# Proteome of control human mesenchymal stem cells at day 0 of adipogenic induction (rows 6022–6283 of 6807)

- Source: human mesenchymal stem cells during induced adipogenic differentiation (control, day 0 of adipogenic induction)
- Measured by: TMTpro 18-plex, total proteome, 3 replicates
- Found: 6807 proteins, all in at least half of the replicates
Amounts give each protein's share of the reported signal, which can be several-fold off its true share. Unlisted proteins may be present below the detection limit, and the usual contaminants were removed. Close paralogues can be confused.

| Rank | Gene | Protein | Share (ppm) |
| --- | --- | --- | --- |
| 6022 | RBM23 | Probable RNA-binding protein 23 | 14 |
| 6023 | MAPKAPK2 | MAP kinase-activated protein kinase 2 | 14 |
| 6024 | MIEF1 | Mitochondrial dynamics protein MIEF1 | 14 |
| 6025 | ZNF24 | Zinc finger protein 24 | 14 |
| 6026 | MID1IP1 | Mid1-interacting protein 1 | 14 |
| 6027 | KCTD9 | BTB/POZ domain-containing protein KCTD9 | 14 |
| 6028 | NABP2 | SOSS complex subunit B1 | 14 |
| 6029 | GSK3B | Glycogen synthase kinase-3 beta | 14 |
| 6030 | OSBPL10 | Oxysterol-binding protein-related protein 10 | 14 |
| 6031 | FSD1 | Fibronectin type III and SPRY domain-containing protein 1 | 14 |
| 6032 | VPS54 | Vacuolar protein sorting-associated protein 54 | 14 |
| 6033 | NTAN1 | Protein N-terminal asparagine amidohydrolase | 14 |
| 6034 | ZNF316 | Zinc finger protein 316 | 14 |
| 6035 | AGTRAP | Type-1 angiotensin II receptor-associated protein | 14 |
| 6036 | KLHL21 | Kelch-like protein 21 | 14 |
| 6037 | DHX34 | Probable ATP-dependent RNA helicase DHX34 | 14 |
| 6038 | POLD3 | DNA polymerase delta subunit 3 | 14 |
| 6039 | MAP3K3 | Mitogen-activated protein kinase kinase kinase 3 | 14 |
| 6040 | UBASH3B | Ubiquitin-associated and SH3 domain-containing protein B | 14 |
| 6041 | KDM4A | Lysine-specific demethylase 4A | 14 |
| 6042 | CPEB2 | Cytoplasmic polyadenylation element-binding protein 2 | 14 |
| 6043 | CXCL10 | C-X-C motif chemokine 10 | 14 |
| 6044 | ERN1 | Serine/threonine-protein kinase/endoribonuclease IRE1 | 14 |
| 6045 | DCUN1D1 | DCN1-like protein 1 | 14 |
| 6046 | RWDD1 | RWD domain-containing protein 1 | 14 |
| 6047 | COQ9 | Ubiquinone biosynthesis protein COQ9, mitochondrial | 14 |
| 6048 | NUDCD2 | NudC domain-containing protein 2 | 14 |
| 6049 | PIP5K1A | Phosphatidylinositol 4-phosphate 5-kinase type-1 alpha | 14 |
| 6050 | VANGL1 | Vang-like protein 1 | 14 |
| 6051 | ELL2 | RNA polymerase II elongation factor ELL2 | 14 |
| 6052 | NUS1 | Dehydrodolichyl diphosphate synthase complex subunit NUS1 | 14 |
| 6053 | SLC38A2 | Sodium-coupled neutral amino acid symporter 2 | 14 |
| 6054 | SLC9A6 | Sodium/hydrogen exchanger 6 | 14 |
| 6055 | SLC20A2 | Sodium-dependent phosphate transporter 2 | 14 |
| 6056 | GTF2H4 | General transcription factor IIH subunit 4 | 14 |
| 6057 | BPGM | Bisphosphoglycerate mutase | 14 |
| 6058 | PUSL1 | tRNA pseudouridine synthase-like 1 | 14 |
| 6059 | RMDN2 | Regulator of microtubule dynamics protein 2 | 14 |
| 6060 | PTPN13 | Tyrosine-protein phosphatase non-receptor type 13 | 14 |
| 6061 | CARD6 | Caspase recruitment domain-containing protein 6 | 14 |
| 6062 | WIPI1 | WD repeat domain phosphoinositide-interacting protein 1 | 14 |
| 6063 | WRAP53 | Telomerase Cajal body protein 1 | 14 |
| 6064 | ACOX2 | Peroxisomal acyl-coenzyme A oxidase 2 | 14 |
| 6065 | MALT1 | Mucosa-associated lymphoid tissue lymphoma translocation protein 1 | 14 |
| 6066 | ZNF143 | Zinc finger protein 143 | 14 |
| 6067 | FUCA2 | Plasma alpha-L-fucosidase | 14 |
| 6068 | RALGAPA1 | Ral GTPase-activating protein subunit alpha-1 | 14 |
| 6069 | NDUFAF5 | Arginine-hydroxylase NDUFAF5, mitochondrial | 14 |
| 6070 | IAH1 | Isoamyl acetate-hydrolyzing esterase 1 homolog | 14 |
| 6071 | DPH2 | 2-(3-amino-3-carboxypropyl)histidine synthase subunit 2 | 14 |
| 6072 | CERT1 | Ceramide transfer protein | 14 |
| 6073 | AGMAT | Guanidino acid hydrolase, mitochondrial | 14 |
| 6074 | ARIH1 | E3 ubiquitin-protein ligase ARIH1 | 14 |
| 6075 | MMP19 | Matrix metalloproteinase-19 | 14 |
| 6076 | AURKA | Aurora kinase A | 14 |
| 6077 | SDC1 | Syndecan-1 | 14 |
| 6078 | POLR3H | DNA-directed RNA polymerase III subunit RPC8 | 14 |
| 6079 | ZDHHC24 | Probable palmitoyltransferase ZDHHC24 | 14 |
| 6080 | SIRT6 | NAD-dependent protein deacylase sirtuin-6 | 13 |
| 6081 | CNNM3 | Metal transporter CNNM3 | 13 |
| 6082 | AMDHD2 | N-acetylglucosamine-6-phosphate deacetylase | 13 |
| 6083 | FRMD4A | FERM domain-containing protein 4A | 13 |
| 6084 | RUNX1 | Runt-related transcription factor 1 | 13 |
| 6085 | WRN | Bifunctional 3'-5' exonuclease/ATP-dependent helicase WRN | 13 |
| 6086 | GPR108 | Protein GPR108 | 13 |
| 6087 | STX11 | Syntaxin-11 | 13 |
| 6088 | RNPC3 | RNA-binding region-containing protein 3 | 13 |
| 6089 | NAPRT | Nicotinate phosphoribosyltransferase | 13 |
| 6090 | SCARB1 | Scavenger receptor class B member 1 | 13 |
| 6091 | TLR2 | Toll-like receptor 2 | 13 |
| 6092 | CDAN1 | Codanin-1 | 13 |
| 6093 | N4BP1 | NEDD4-binding protein 1 | 13 |
| 6094 | APC | Adenomatous polyposis coli protein | 13 |
| 6095 | YJU2B | Probable splicing factor YJU2B | 13 |
| 6096 | YAF2 | YY1-associated factor 2 | 13 |
| 6097 | GIT1 | ARF GTPase-activating protein GIT1 | 13 |
| 6098 | ZCCHC4 | rRNA N(6)-adenosine-methyltransferase ZCCHC4 | 13 |
| 6099 | CDK2AP1 | Cyclin-dependent kinase 2-associated protein 1 | 13 |
| 6100 | GTPBP3 | 5-taurinomethyluridine-[tRNA] synthase subunit GTPB3, mitochondrial | 13 |
| 6101 | ADGRA2 | Adhesion G protein-coupled receptor A2 | 13 |
| 6102 | SERINC3 | Serine incorporator 3 | 13 |
| 6103 | PMS2 | Mismatch repair endonuclease PMS2 | 13 |
| 6104 | CREG1 | Protein CREG1 | 13 |
| 6105 | ERCC6 | Chimeric ERCC6-PGBD3 protein | 13 |
| 6106 | LIAS | Lipoyl synthase, mitochondrial | 13 |
| 6107 | TMEM263 | Transmembrane protein 263 | 13 |
| 6108 | TSR3 | 18S rRNA aminocarboxypropyltransferase | 13 |
| 6109 | LRRC15 | Leucine-rich repeat-containing protein 15 | 13 |
| 6110 | FAM204A | Protein FAM204A | 13 |
| 6111 | KNSTRN | Small kinetochore-associated protein | 13 |
| 6112 | GAPDHS | Glyceraldehyde-3-phosphate dehydrogenase, testis-specific | 13 |
| 6113 | SLC6A8 | Sodium- and chloride-dependent creatine transporter 1 | 13 |
| 6114 | SEMA5A | Semaphorin-5A | 13 |
| 6115 | AGA | N(4)-(beta-N-acetylglucosaminyl)-L-asparaginase | 13 |
| 6116 | EXTL3 | Exostosin-like 3 | 13 |
| 6117 | MAP4K2 | Mitogen-activated protein kinase kinase kinase kinase 2 | 13 |
| 6118 | WTIP | Wilms tumor protein 1-interacting protein | 13 |
| 6119 | PABIR2 | PABIR family member 2 | 13 |
| 6120 | CNOT9 | CCR4-NOT transcription complex subunit 9 | 13 |
| 6121 | CDK2 | Cyclin-dependent kinase 2 | 13 |
| 6122 | BTN3A1 | Butyrophilin subfamily 3 member A1 | 13 |
| 6123 | SHROOM2 | Protein Shroom2 | 13 |
| 6124 | IBA57 | Iron-sulfur cluster assembly factor IBA57, mitochondrial | 13 |
| 6125 | HSPBP1 | Hsp70-binding protein 1 | 13 |
| 6126 | TPRG1L | Tumor protein p63-regulated gene 1-like protein | 13 |
| 6127 | TBX15 | T-box transcription factor TBX15 | 13 |
| 6128 | UVSSA | UV-stimulated scaffold protein A | 13 |
| 6129 | THTPA | Thiamine-triphosphatase | 13 |
| 6130 | PPM1A | Protein phosphatase 1A | 13 |
| 6131 | HYI | Putative hydroxypyruvate isomerase | 13 |
| 6132 | B9D1 | B9 domain-containing protein 1 | 13 |
| 6133 | ZNF626 | Zinc finger protein 626 | 13 |
| 6134 | SCRN2 | Secernin-2 | 13 |
| 6135 | RNF220 | E3 ubiquitin-protein ligase RNF220 | 13 |
| 6136 | LIMD2 | LIM domain-containing protein 2 | 13 |
| 6137 | RFC5 | Replication factor C subunit 5 | 13 |
| 6138 | CDKN2A | Cyclin-dependent kinase inhibitor 2A | 13 |
| 6139 | YJU2 | Splicing factor YJU2 | 13 |
| 6140 | STN1 | CST complex subunit STN1 | 13 |
| 6141 | ABCA2 | ATP-binding cassette sub-family A member 2 | 13 |
| 6142 | FUT10 | GDP-fucose protein O-fucosyltransferase 3 | 13 |
| 6143 | CGGBP1 | CGG triplet repeat-binding protein 1 | 13 |
| 6144 | ATXN3 | Ataxin-3 | 13 |
| 6145 | PMAIP1 | Phorbol-12-myristate-13-acetate-induced protein 1 | 13 |
| 6146 | PRORP | Mitochondrial ribonuclease P catalytic subunit | 13 |
| 6147 | GPATCH2 | G patch domain-containing protein 2 | 12 |
| 6148 | MAP3K2 | Mitogen-activated protein kinase kinase kinase 2 | 12 |
| 6149 | TLK1 | Serine/threonine-protein kinase tousled-like 1 | 12 |
| 6150 | LIN9 | Protein lin-9 homolog | 12 |
| 6151 | KATNB1 | Katanin p80 WD40 repeat-containing subunit B1 | 12 |
| 6152 | SSBP3 | Single-stranded DNA-binding protein 3 | 12 |
| 6153 | GABBR2 | Gamma-aminobutyric acid type B receptor subunit 2 | 12 |
| 6154 | GRAMD4 | GRAM domain-containing protein 4 | 12 |
| 6155 | GGA2 | ADP-ribosylation factor-binding protein GGA2 | 12 |
| 6156 | IDNK | Probable gluconokinase | 12 |
| 6157 | ATRIP | ATR-interacting protein | 12 |
| 6158 | ARFIP2 | Arfaptin-2 | 12 |
| 6159 | ATAD2B | ATPase family AAA domain-containing protein 2B | 12 |
| 6160 | RAB11FIP2 | Rab11 family-interacting protein 2 | 12 |
| 6161 | NPHP3 | Nephrocystin-3 | 12 |
| 6162 | CDC42EP3 | Cdc42 effector protein 3 | 12 |
| 6163 | QNG1 | Queuosine 5'-phosphate N-glycosylase/hydrolase | 12 |
| 6164 | PHAX | Phosphorylated adapter RNA export protein | 12 |
| 6165 | ATP6V1F | V-type proton ATPase subunit F | 12 |
| 6166 | MDP1 | Magnesium-dependent phosphatase 1 | 12 |
| 6167 | ENO2 | Gamma-enolase | 12 |
| 6168 | PTAR1 | Protein prenyltransferase alpha subunit repeat-containing protein 1 | 12 |
| 6169 | RNASEL | 2-5A-dependent ribonuclease | 12 |
| 6170 | CPM | Carboxypeptidase M | 12 |
| 6171 | STK38L | Serine/threonine-protein kinase 38-like | 12 |
| 6172 | PCNX3 | Pecanex-like protein 3 | 12 |
| 6173 | EAPP | E2F-associated phosphoprotein | 12 |
| 6174 | LACTB2 | Endoribonuclease LACTB2 | 12 |
| 6175 | KCMF1 | E3 ubiquitin-protein ligase KCMF1 | 12 |
| 6176 | PTTG1IP | Pituitary tumor-transforming gene 1 protein-interacting protein | 12 |
| 6177 | SHMT1 | Serine hydroxymethyltransferase, cytosolic | 12 |
| 6178 | UBQLN3 | Ubiquilin-3 | 12 |
| 6179 | GSKIP | GSK3B-interacting protein | 12 |
| 6180 | MSL3 | MSL complex subunit 3 | 12 |
| 6181 | MKRN1 | E3 ubiquitin-protein ligase makorin-1 | 12 |
| 6182 | THAP11 | THAP domain-containing protein 11 | 12 |
| 6183 | GALK2 | N-acetylgalactosamine kinase | 12 |
| 6184 | LGALS9B | Galectin-9B | 12 |
| 6185 | CCDC18 | Coiled-coil domain-containing protein 18 | 12 |
| 6186 | RNF214 | RING finger protein 214 | 12 |
| 6187 | H2BC13 | Histone H2B type 1-L | 12 |
| 6188 | PHF12 | PHD finger protein 12 | 12 |
| 6189 | P4HTM | Transmembrane prolyl 4-hydroxylase | 12 |
| 6190 | ZCCHC17 | Zinc finger CCHC domain-containing protein 17 | 12 |
| 6191 | PTGR2 | Prostaglandin reductase 2 | 12 |
| 6192 | H2BC14 | Histone H2B type 1-M | 12 |
| 6193 | MAPK14 | Mitogen-activated protein kinase 14 | 12 |
| 6194 | TUBG1 | Tubulin gamma-1 chain | 12 |
| 6195 | WDR24 | GATOR2 complex protein WDR24 | 12 |
| 6196 | BAIAP2L1 | BAR/IMD domain-containing adapter protein 2-like 1 | 12 |
| 6197 | RNF167 | E3 ubiquitin-protein ligase RNF167 | 12 |
| 6198 | CRYL1 | Lambda-crystallin homolog | 12 |
| 6199 | RNF10 | E3 ubiquitin-protein ligase RNF10 | 12 |
| 6200 | LARP1B | La-related protein 1B | 12 |
| 6201 | ACTC1 | Actin, alpha cardiac muscle 1 | 12 |
| 6202 | ZNF280D | Zinc finger protein 280D | 12 |
| 6203 | ARMC6 | Armadillo repeat-containing protein 6 | 12 |
| 6204 | ATP4A | Potassium-transporting ATPase alpha chain 1 | 12 |
| 6205 | STEAP2 | Metalloreductase STEAP2 | 12 |
| 6206 | E2F5 | Transcription factor E2F5 | 12 |
| 6207 | ZNF513 | Zinc finger protein 513 | 12 |
| 6208 | FER1L6 | Fer-1-like protein 6 | 12 |
| 6209 | NMRAL1 | NmrA-like family domain-containing protein 1 | 12 |
| 6210 | MASTL | Serine/threonine-protein kinase greatwall | 12 |
| 6211 | ASB6 | Ankyrin repeat and SOCS box protein 6 | 12 |
| 6212 | IFFO1 | Non-homologous end joining factor IFFO1 | 12 |
| 6213 | SLC30A7 | Zinc transporter 7 | 12 |
| 6214 | FCHSD2 | F-BAR and double SH3 domains protein 2 | 12 |
| 6215 | CYP1B1 | Cytochrome P450 1B1 | 12 |
| 6216 | SDSL | Serine dehydratase-like | 12 |
| 6217 | CLSPN | Claspin | 12 |
| 6218 | BAP1 | Ubiquitin carboxyl-terminal hydrolase BAP1 | 12 |
| 6219 | VPS50 | Syndetin | 12 |
| 6220 | AP4M1 | AP-4 complex subunit mu-1 | 11 |
| 6221 | DIPK1A | Divergent protein kinase domain 1A | 11 |
| 6222 | THUMPD1 | THUMP domain-containing protein 1 | 11 |
| 6223 | BAZ2B | Bromodomain adjacent to zinc finger domain protein 2B | 11 |
| 6224 | LRRC8D | Volume-regulated anion channel subunit LRRC8D | 11 |
| 6225 | TESK2 | Dual specificity testis-specific protein kinase 2 | 11 |
| 6226 | PRRX1 | Paired mesoderm homeobox protein 1 | 11 |
| 6227 | RPS6KC1 | Ribosomal protein S6 kinase delta-1 | 11 |
| 6228 | NT5DC3 | 5'-nucleotidase domain-containing protein 3 | 11 |
| 6229 | PNPLA2 | Patatin-like phospholipase domain-containing protein 2 | 11 |
| 6230 | RIT1 | GTP-binding protein Rit1 | 11 |
| 6231 | ZNF708 | Zinc finger protein 708 | 11 |
| 6232 | SFXN2 | Sideroflexin-2 | 11 |
| 6233 | MEMO1 | Protein MEMO1 | 11 |
| 6234 | SLC7A2 | Cationic amino acid transporter 2 | 11 |
| 6235 | NRDE2 | Nuclear exosome regulator NRDE2 | 11 |
| 6236 | LRP12 | Low-density lipoprotein receptor-related protein 12 | 11 |
| 6237 | HACD1 | Very-long-chain (3R)-3-hydroxyacyl-CoA dehydratase 1 | 11 |
| 6238 | DMXL1 | DmX-like protein 1 | 11 |
| 6239 | OGDHL | 2-oxoglutarate dehydrogenase-like, mitochondrial | 11 |
| 6240 | CHST3 | Carbohydrate sulfotransferase 3 | 11 |
| 6241 | ATXN7L2 | Ataxin-7-like protein 2 | 11 |
| 6242 | IRAK1 | Interleukin-1 receptor-associated kinase 1 | 11 |
| 6243 | CDK14 | Cyclin-dependent kinase 14 | 11 |
| 6244 | HAS2 | Hyaluronan synthase 2 | 11 |
| 6245 | HEATR5A | HEAT repeat-containing protein 5A | 11 |
| 6246 | SIX4 | Homeobox protein SIX4 | 11 |
| 6247 | TUBA3D | Tubulin alpha-3D chain | 11 |
| 6248 | UBE2J2 | Ubiquitin-conjugating enzyme E2 J2 | 11 |
| 6249 | UST | Uronyl 2-sulfotransferase | 11 |
| 6250 | BRMS1L | Breast cancer metastasis-suppressor 1-like protein | 11 |
| 6251 | CCNB1 | G2/mitotic-specific cyclin-B1 | 11 |
| 6252 | FAM20A | Pseudokinase FAM20A | 11 |
| 6253 | SCRT2 | Transcriptional repressor scratch 2 | 11 |
| 6254 | MMADHC | Cobalamin trafficking protein CblD | 11 |
| 6255 | ADAT3 | Probable inactive tRNA-specific adenosine deaminase-like protein 3 | 11 |
| 6256 | TRAF1 | TNF receptor-associated factor 1 | 11 |
| 6257 | ATP1A2 | Sodium/potassium-transporting ATPase subunit alpha-2 | 11 |
| 6258 | CLCN5 | H(+)/Cl(-) exchange transporter 5 | 11 |
| 6259 | UBQLN4 | Ubiquilin-4 | 11 |
| 6260 | C11orf96 | Uncharacterized protein C11orf96 | 11 |
| 6261 | PRMT9 | Protein arginine N-methyltransferase 9 | 11 |
| 6262 | RNASEH2C | Ribonuclease H2 subunit C | 11 |
| 6263 | EVC2 | Limbin | 11 |
| 6264 | ABHD17B | Alpha/beta hydrolase domain-containing protein 17B | 11 |
| 6265 | NSUN6 | tRNA (cytosine(72)-C(5))-methyltransferase NSUN6 | 11 |
| 6266 | TMPPE | Transmembrane protein with metallophosphoesterase domain | 11 |
| 6267 | FAM50B | Protein FAM50B | 11 |
| 6268 | VPS37A | Vacuolar protein sorting-associated protein 37A | 11 |
| 6269 | HMGN1 | Non-histone chromosomal protein HMG-14 | 11 |
| 6270 | ENTPD4 | Ectonucleoside triphosphate diphosphohydrolase 4 | 11 |
| 6271 | ZFP37 | Zinc finger protein 37 homolog | 11 |
| 6272 | DENND10P1 | Putative DENN domain-containing protein 10 B | 11 |
| 6273 | HAUS2 | HAUS augmin-like complex subunit 2 | 11 |
| 6274 | BIRC5 | Baculoviral IAP repeat-containing protein 5 | 11 |
| 6275 | ZNF98 | Zinc finger protein 98 | 11 |
| 6276 | CAMKMT | Calmodulin-lysine N-methyltransferase | 11 |
| 6277 | IL18BP | Interleukin-18-binding protein | 11 |
| 6278 | STRIP2 | Striatin-interacting protein 2 | 11 |
| 6279 | TSC22D3 | TSC22 domain family protein 3 | 11 |
| 6280 | BLM | RecQ-like DNA helicase BLM | 11 |
| 6281 | ABHD13 | Protein ABHD13 | 11 |
| 6282 | ATP2A3 | Sarcoplasmic/endoplasmic reticulum calcium ATPase 3 | 11 |
| 6283 | PSPH | Phosphoserine phosphatase | 11 |